== rplY – Large ribosomal subunit protein bL25, Flavobacterium johnsoniae ==

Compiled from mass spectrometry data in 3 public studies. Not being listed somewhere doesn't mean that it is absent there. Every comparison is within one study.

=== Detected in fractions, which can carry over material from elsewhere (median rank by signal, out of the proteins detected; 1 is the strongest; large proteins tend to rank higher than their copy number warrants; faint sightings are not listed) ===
cultured cells, soluble fraction [no. 190 of 2400 (1 study)]
cultured cells, membranes [no. 190 of 1700 (2 studies, 13 to 370)]
cultured cells, outer membrane [no. 210 of 1800 (1 study)]
cultured cells, culture medium [no. 230 of 1200 (1 study)]